CKS1B (Cyclin-dependent kinases regulatory subunit 1) in Homo sapiens (entries 1 to 252 of 504)

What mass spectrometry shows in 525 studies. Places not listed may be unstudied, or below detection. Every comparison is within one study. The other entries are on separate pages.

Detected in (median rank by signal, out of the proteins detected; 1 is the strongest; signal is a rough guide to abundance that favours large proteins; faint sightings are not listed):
- SK-N-BE(2)-C cells [rank 330 of 4700 (1 study)]
- SK-MEL-239 cells [rank 540 of 4700 (1 study)]
- SCaBER cells [rank 710 of 5400 (1 study)]
- SU-DIPGXIII cells [rank 500 of 2600 (1 study)]
- diffuse intrinsic pontine glioma cells [rank 530 of 2600 (1 study)]
- BeWo b30 cells [rank 720 of 4000 (1 study)]
- lymphoma cell lines [rank 1200 of 9100 (1 study)]
- colon cancer cells [rank 1100 of 6100 (1 study)]
- telencephalic organoids [rank 1000 of 5900 (1 study)]
- B-ALL cells [rank 600 of 1800 (1 study)]
- MD55A3 cells [rank 1200 of 7700 (1 study)]
- HMEC-1 cells [rank 850 of 3300 (1 study)]
- SEM cells [rank 1400 of 8100 (1 study)]
- MelJuSo cells [rank 1300 of 6700 (1 study)]
- MFM223 and MDA-MB-231 cells [rank 1400 of 6900 (1 study)]
- Caki-1 cells [rank 950 of 3400 (1 study)]
- PANC-1 and stellate cell co-culture [rank 800 of 2200 (1 study)]
- Panc-1 cells [rank 1300 of 5900 (6 studies, 690 to 4200)]
- OPM-2 cells [rank 1600 of 8100 (1 study)]
- Flp-In 293 cells [rank 1600 of 7700 (1 study)]
- prostate cancer cells [rank 1800 of 9600 (1 study)]
- OE33 cells [rank 1400 of 5500 (1 study)]
- NT2-D1 cells [rank 1300 of 4800 (1 study)]
- AC16 cells [rank 1500 of 6500 (2 studies, 940 to 2100)]
- BLM cells [rank 1700 of 7700 (1 study)]
- ECRF24 cells [rank 1200 of 3300 (1 study)]
- ACHN cells [rank 1200 of 3400 (1 study)]
- SW1990 cells [rank 1800 of 7000 (1 study)]
- BE(2)-C cells [rank 1600 of 5400 (2 studies, 850 to 2300)]
- iPSC-derived cardiomyocyte differentiation culture [rank 1400 of 4400 (1 study)]
- NT2 cells [rank 1000 of 2200 (1 study)]
- LX-2 cells [rank 1800 of 7300 (2 studies, 1300 to 2400)]
- CCRF-CEM cells [rank 1300 of 3600 (1 study)]
- NCI-H1650 cells [rank 1300 of 3300 (1 study)]
- A375R cells [rank 1700 of 5600 (1 study)]
- H1299 cells [rank 1900 of 7300 (3 studies, 1600 to 2800)]
- LPS141 cells [rank 1800 of 6600 (1 study)]
- WM-266-4 cells [rank 1100 of 2500 (1 study)]
- MIA PaCa-2 cells [rank 1600 of 5100 (5 studies, 1200 to 4400)]
- H460 cells [rank 1800 of 6500 (1 study)]
- HT-1080 cells [rank 1900 of 6900 (2 studies, 1700 to 2100)]
- SK-MEL-2 cells [rank 1900 of 6600 (1 study)]
- 2-cell embryo [rank 1800 of 6100 (1 study)]
- induced pluripotent stem cells [rank 2100 of 7800 (10 studies, middle half 1700 to 4400)]
- NCI-H1975 cells [rank 2100 of 7900 (1 study)]
- PEER cells [rank 1400 of 3400 (1 study)]
- SK-MEL-147 cells [rank 2200 of 8000 (1 study)]
- OMM2.5 cells [rank 1400 of 3400 (1 study)]
- P12-ICHIKAWA cells [rank 1400 of 3300 (1 study)]
- LOUCY cells [rank 1500 of 3600 (1 study)]
- ALL-SIL cells [rank 1400 of 3300 (1 study)]
- VL-17A cells [rank 2000 of 6100 (1 study)]
- HPB-ALL cells [rank 1400 of 3200 (1 study)]
- HSB-2 cells [rank 1500 of 3300 (1 study)]
- HMC3 cells [rank 2300 of 8100 (2 studies, 1700 to 2800)]
- SH-SY5Y cells [rank 2200 of 7300 (12 studies, middle half 1500 to 3800)]
- A-498 cells [rank 1500 of 3300 (1 study)]
- ACH-3P cells [rank 1300 of 2600 (1 study)]
- HCT116 cells [rank 2000 of 5900 (20 studies, middle half 1800 to 2800)]
- embryoid bodies [rank 1800 of 4700 (1 study)]
- MEG-01 cells [rank 2300 of 7400 (1 study)]
- NCI-H2030 cells [rank 2000 of 5600 (2 studies, 2000 to 2100)]
- AsPC-1 cells [rank 1700 of 4000 (1 study)]
- Caki-2 cells [rank 1600 of 3300 (1 study)]
- HT-29 cells [rank 2400 of 7500 (5 studies, 1200 to 5700)]
- HEK293T cells [rank 2100 of 5800 (29 studies, middle half 1600 to 2600)]
- MDA-MB-415 cells [rank 1800 of 4000 (1 study)]
- cancer cell lines [rank 2400 of 7300 (1 study)]
- RPMI-8226 cells [rank 2200 of 6200 (2 studies, 1500 to 2900)]
- Jurkat cells [rank 2200 of 6000 (14 studies, middle half 1700 to 3400)]
- H9 embryonic stem cells [rank 1900 of 4600 (1 study)]
- DU145 cells [rank 2200 of 6200 (2 studies, 1800 to 2700)]
- HEK293 cells [rank 2200 of 6000 (36 studies, middle half 1700 to 3000)]
- H1688 cells [rank 1300 of 2200 (1 study)]
- NLF cells [rank 1700 of 3600 (1 study)]
- HEK293 Flp-In cells [rank 2600 of 8400 (1 study)]
- GSC456 glioblastoma stem cells [rank 2400 of 7000 (1 study)]
- RS4;11 cells [rank 2200 of 5800 (1 study)]
- trophectoderm-like cells [rank 2700 of 8600 (1 study)]
- Capan-2 cells [rank 1400 of 2400 (3 studies, 1100 to 2000)]
- MOLT-16 cells [rank 1700 of 3400 (1 study)]
- DLD-1 cells [rank 2000 of 4600 (5 studies, 1500 to 6100)]
- KARPAS-45 cells [rank 1700 of 3400 (1 study)]
- A2780 cells [rank 2300 of 6100 (4 studies, 1200 to 3600)]
- MDA-MB-231 cells [rank 2000 of 4800 (26 studies, middle half 1400 to 2500)]
- A549-ACE2 cells [rank 2200 of 5400 (2 studies, 2100 to 2300)]
- HGEK-16 gingival keratinocytes (Homo sapiens with Aggregatibacter aphrophilus with Aggregatibacter actinomycetemcomitans) [rank 1700 of 3300 (1 study)]
- leukemic stem/progenitor cells [rank 2600 of 7800 (1 study)]
- HAP1 cells [rank 2500 of 7200 (8 studies, middle half 2100 to 3200)]
- K562 cells [rank 2400 of 6500 (18 studies, middle half 1900 to 3000)]
- MM.1S cells [rank 2200 of 5600 (8 studies, middle half 1600 to 3100)]
- hESC-derived organoids [rank 2500 of 7200 (1 study)]
- A549 cells (Homo sapiens with Influenza A virus) [rank 2500 of 6800 (2 studies, 1900 to 3000)]
- NCI-H660 cells [rank 2900 of 9500 (1 study)]
- IMR-32 cells [rank 1700 of 3200 (1 study)]
- Expi293F cells [rank 1800 of 3400 (1 study)]
- Hs 766T cells [rank 1400 of 2100 (1 study)]
- H1975 cells [rank 1700 of 3000 (1 study)]
- SF188 cells [rank 1600 of 2800 (1 study)]
- brainstem organoids [rank 1700 of 3000 (1 study)]
- T-REx-293 cells [rank 2600 of 7100 (2 studies, 2000 to 3100)]
- SUIT-2 cells [rank 1500 of 2500 (1 study)]
- SUM159PT cells [rank 2400 of 6400 (2 studies, 980 to 3900)]
- LUHMES cells [rank 2100 of 4700 (2 studies, 2000 to 2200)]
- SNU-C5 cells (Homo sapiens with Escherichia coli) [rank 2900 of 9100 (1 study)]
- A549-ACE2 cells (Homo sapiens with Severe acute respiratory syndrome-related coronavirus) [rank 2300 of 5700 (1 study)]
- A549-ACE2 cells (Homo sapiens with Severe acute respiratory syndrome coronavirus 2) [rank 2300 of 5400 (2 studies, 2200 to 2300)]
- fibroblasts [rank 2700 of 7600 (1 study)]
- SUP-T1 cells [rank 1700 of 3100 (1 study)]
- THP-1 macrophages [rank 2300 of 5500 (2 studies, 2100 to 2500)]
- Patu-T cells [rank 1600 of 2800 (1 study)]
- Caco-2 cells [rank 2300 of 5700 (4 studies, 1800 to 4600)]
- neuroblastoma cells [rank 1900 of 3800 (1 study)]
- Caco-2 cells (Homo sapiens with Severe acute respiratory syndrome coronavirus 2) [rank 2200 of 4900 (3 studies, 2200 to 2500)]
- astrocytes [rank 1500 of 2400 (1 study)]
- LP-1 cells [rank 2800 of 8100 (1 study)]
- SNU-C5 cells [rank 2800 of 8000 (1 study)]
- HK-2 cells (Homo sapiens with Severe acute respiratory syndrome coronavirus 2) [rank 2100 of 4300 (1 study)]
- PL-21 cells [rank 2400 of 5700 (1 study)]
- HepG2 cells [rank 2600 of 6500 (10 studies, middle half 2200 to 3800)]
- PLB-985 cells [rank 2500 of 5900 (1 study)]
- SW48 cells [rank 1900 of 3400 (1 study)]
- A673 cells [rank 2600 of 6300 (1 study)]
- Huh7 xenograft tumor (Homo sapiens with Mus musculus) [rank 2200 of 4400 (1 study)]
- HD-MB03 cells [rank 2200 of 4300 (2 studies, 1100 to 3200)]
- U2OS cells [rank 2700 of 6600 (9 studies, middle half 1300 to 3600)]
- JeKo-1 cells [rank 2500 of 5500 (1 study)]
- THP-1 cells [rank 2600 of 6100 (8 studies, middle half 2300 to 3000)]
- T47D cells [rank 2300 of 4800 (5 studies, 2000 to 3300)]
- HPAC cells [rank 2200 of 4300 (2 studies, 1400 to 3000)]
- UM-UC-3 cells [rank 2400 of 5200 (1 study)]
- A549 cells [rank 2900 of 7300 (14 studies, middle half 2600 to 3700)]
- PNT1A cells [rank 2400 of 5300 (1 study)]
- HaCaT cells [rank 2800 of 7100 (4 studies, 1000 to 6700)]
- HUVEC-CS cells [rank 2600 of 5900 (1 study)]
- RPTEC/TERT1 cells [rank 2100 of 4000 (1 study)]
- pancreatic cancer cells [rank 2800 of 7000 (2 studies, 2000 to 3700)]
- PC-3 cells [rank 2900 of 7200 (6 studies, 1300 to 3100)]
- SET-2 cells [rank 2600 of 5900 (1 study)]
- BT-474 cells [rank 2700 of 6100 (3 studies, 1900 to 6200)]
- MCF7 cells [rank 2400 of 4700 (17 studies, middle half 1700 to 3000)]
- cultured breast cell line [rank 2900 of 6900 (1 study)]
- bladder cancer cell lines [rank 2400 of 4900 (1 study)]
- Huh-7 Lunet cells [rank 1800 of 2700 (1 study)]
- A375 cells [rank 2800 of 6200 (7 studies, 1700 to 4500)]
- HGEK-16 gingival keratinocytes [rank 1900 of 3100 (1 study)]
- C-28/I2 cells [rank 2200 of 3800 (1 study)]
- keratinocytes [rank 2300 of 4200 (1 study)]
- A549 cells (Homo sapiens with Simian adenovirus Y25 with Severe acute respiratory syndrome coronavirus 2) [rank 2800 of 6400 (1 study)]
- Ramos cells [rank 2600 of 5500 (4 studies, 1900 to 3600)]
- mobilized peripheral blood CD34+ cells [rank 3200 of 8300 (1 study)]
- H441 cells [rank 3100 of 7700 (2 studies, 2900 to 3300)]
- SKM-1 cells [rank 2800 of 6000 (1 study)]
- 22Rv1 cells [rank 2700 of 5600 (6 studies, 1100 to 4900)]
- LS174T cells [rank 2400 of 4700 (2 studies, 1700 to 3200)]
- SK-OV-3 cells [rank 2200 of 3900 (1 study)]
- cultured cancer cells [rank 3300 of 8300 (1 study)]
- giant cell tumor of bone cells [rank 3000 of 7000 (1 study)]
- NCI-H23 cells [rank 2800 of 6100 (2 studies, 850 to 4800)]
- OCI-AML3 cells [rank 2400 of 4300 (3 studies, 1800 to 2700)]
- Merkel cell carcinoma xenograft tumor (Homo sapiens with Mus musculus) [rank 3700 of 11000 (1 study)]
- naive pluripotent stem cells [rank 2400 of 4300 (1 study)]
- QBI-293 cells [rank 3000 of 7000 (1 study)]
- colorectal cancer organoids [rank 2900 of 6400 (1 study)]
- MV4-11 cells [rank 2600 of 5200 (4 studies, 1100 to 3500)]
- SK-N-BE(2) cells [rank 2700 of 5600 (1 study)]
- OCI-AML5 cells [rank 2900 of 5900 (1 study)]
- patient-derived glioblastoma cells [rank 2400 of 4100 (1 study)]
- neural progenitor cells [rank 3200 of 7500 (2 studies, 3100 to 3300)]
- EGI-1 cells [rank 2800 of 5800 (1 study)]
- stem cell-derived cerebral organoids [rank 2800 of 5600 (1 study)]
- SW620 cells [rank 3100 of 6800 (3 studies, 1100 to 3500)]
- embryonic stem cells [rank 3400 of 8000 (4 studies, 2000 to 5600)]
- osteosarcoma cells [rank 3200 of 7100 (1 study)]
- SIG-M5 cells [rank 2900 of 5800 (1 study)]
- pluripotent stem cells [rank 2900 of 5600 (1 study)]
- RKO cells [rank 3200 of 7300 (3 studies, 2800 to 3800)]
- T cells [rank 2600 of 4600 (2 studies, 2500 to 2600)]
- HSMM-C3 cells [rank 2500 of 4100 (1 study)]
- 293T cells (Homo sapiens with Severe acute respiratory syndrome coronavirus 2) [rank 3400 of 7600 (1 study)]
- NB4 cells [rank 3000 of 6000 (1 study)]
- Huh7 cells (Homo sapiens with Severe acute respiratory syndrome coronavirus 2) [rank 3400 of 7600 (1 study)]
- OV81.2 cells [rank 3300 of 7200 (1 study)]
- UT-7 cells [rank 3000 of 5900 (1 study)]
- HEL92.1.7 cells [rank 3000 of 5800 (1 study)]
- A431 cells [rank 3500 of 7900 (3 studies, 1600 to 4700)]
- iPSC-derived cardiomyocytes [rank 3600 of 8600 (2 studies, 670 to 6600)]
- U-87 MG cells [rank 3500 of 7900 (2 studies, 3300 to 3700)]
- KGN cells [rank 2300 of 3500 (1 study)]
- Kasumi-1 cells [rank 2700 of 4500 (3 studies, 1500 to 2800)]
- HGEK-16 gingival keratinocytes (Homo sapiens with Aggregatibacter aphrophilus) [rank 2300 of 3300 (1 study)]
- ChiPS4 cells [rank 2500 of 3900 (1 study)]
- 293T cells [rank 3500 of 7600 (1 study)]
- KG-1 cells [rank 3100 of 6000 (1 study)]
- HGEK-16 gingival keratinocytes (Homo sapiens with Aggregatibacter actinomycetemcomitans) [rank 2300 of 3300 (1 study)]
- HL-60 cells [rank 3000 of 5500 (2 studies, 2100 to 3900)]
- SD-1 cells [rank 3100 of 5700 (1 study)]
- WM239A cells [rank 3400 of 7200 (1 study)]
- 143B cells [rank 2700 of 4500 (1 study)]
- LNCaP cells [rank 3600 of 7700 (2 studies, 3200 to 3900)]
- GAMG cells [rank 3500 of 7400 (1 study)]
- ES-2 cells [rank 2800 of 4800 (1 study)]
- NCI-H1568 cells [rank 3500 of 7200 (1 study)]
- GP2d cells [rank 3200 of 6200 (1 study)]
- MDA-MB-468 cells [rank 3400 of 6700 (3 studies, 1700 to 4000)]
- glioblastoma cells [rank 2500 of 3600 (1 study)]
- mammary epithelial and breast cancer cell lines [rank 2700 of 4300 (1 study)]
- SK-N-BE(2) cells (Homo sapiens with Human alphaherpesvirus 3) [rank 3100 of 5600 (1 study)]
- 1BR3-hTERT cells [rank 3600 of 7400 (1 study)]
- SW480 cells [rank 3500 of 6900 (7 studies, 2600 to 4200)]
- ovarian clear cell carcinoma cells [rank 3300 of 6100 (1 study)]
- OVCAR-8 cells [rank 2700 of 4100 (2 studies, 1500 to 3900)]
- A549-hACE2 cells (Homo sapiens with Severe acute respiratory syndrome coronavirus 2) [rank 3400 of 6700 (1 study)]
- Huh7 cells [rank 3600 of 7400 (9 studies, middle half 1600 to 4600)]
- neural stem cells [rank 3900 of 8400 (2 studies, 2300 to 5400)]
- MM6 cells [rank 3300 of 5900 (1 study)]
- RPE-1 cells [rank 2900 of 4600 (1 study)]
- OKF6/TERT1 cells [rank 2800 of 4100 (1 study)]
- BT-20 cells [rank 3300 of 6000 (2 studies, 1600 to 5100)]
- HPNE cells [rank 3000 of 4900 (1 study)]
- EBC-1 cells [rank 3600 of 7100 (1 study)]
- NCI-H292 cells [rank 3300 of 6000 (1 study)]
- A549-hACE2 cells [rank 3500 of 6700 (1 study)]
- SKOV3-IP1 cells [rank 3400 of 6300 (1 study)]
- ML-2 cells [rank 3300 of 5800 (1 study)]
- HEK293T cells (Homo sapiens with Severe acute respiratory syndrome coronavirus 2) [rank 3200 of 5200 (1 study)]
- iPSC-derived microglia [rank 3500 of 6500 (1 study)]
- LM3 cells [rank 3200 of 5300 (1 study)]
- KG-1a cells [rank 3400 of 6000 (1 study)]
- IGROV1 cells [rank 3200 of 5200 (1 study)]
- HCC1937 cells [rank 2800 of 4100 (1 study)]
- LNCaP AI cells [rank 3700 of 6700 (1 study)]
- U-937 cells [rank 3600 of 6400 (3 studies, 3100 to 3800)]
- BT-549 cells [rank 3700 of 7000 (3 studies, 2400 to 4000)]
- OCI-AML2 cells [rank 3500 of 6100 (1 study)]
- RD cells [rank 4000 of 7700 (2 studies, 3100 to 4800)]
- brain endothelial cells [rank 4200 of 8500 (1 study)]
- N/TERT keratinocytes [rank 3100 of 4700 (1 study)]
- EOL-1 cells [rank 3500 of 5900 (1 study)]
- skin fibroblasts [rank 3800 of 6800 (2 studies, 3000 to 4600)]
- OVSAHO cells [rank 3300 of 5000 (1 study)]
- U1 cells (Homo sapiens with Human immunodeficiency virus 1) [rank 3700 of 6400 (1 study)]
- Mono-Mac-6 cells [rank 3600 of 6000 (1 study)]
- A549 cells (Homo sapiens with Severe acute respiratory syndrome coronavirus 2) [rank 3100 of 4500 (3 studies, 1100 to 4000)]
- OECM-1 cells [rank 3800 of 6700 (1 study)]
- K029A cells [rank 3800 of 6600 (1 study)]
- Ewing sarcoma xenograft tumors (Homo sapiens with Mus musculus) [rank 3500 of 5600 (1 study)]
- VCaP cells [rank 3700 of 6300 (2 studies, 2900 to 4600)]
- CD4+ T cells [rank 4100 of 7700 (2 studies, 3600 to 4700)]
- HPAF-II cells [rank 3300 of 4900 (1 study)]
- MDA-MB-231-LM2 cells [rank 3500 of 5600 (1 study)]
- U251 cells [rank 3500 of 5400 (1 study)]